**Large ribosomal subunit protein uL10m (mrpl10) in Danio rerio [Q5BJB7]**

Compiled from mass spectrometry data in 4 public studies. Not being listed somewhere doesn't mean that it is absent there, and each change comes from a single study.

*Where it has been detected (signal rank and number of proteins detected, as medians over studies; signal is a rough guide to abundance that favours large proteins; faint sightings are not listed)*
- PAC2 cells | no. 2200 of 6400 (1 study)
- larval trunk | no. 2400 of 6800 (1 study)
- embryo | no. 2800 of 7700 (1 study)
- ventricle | no. 2800 of 5000 (1 study)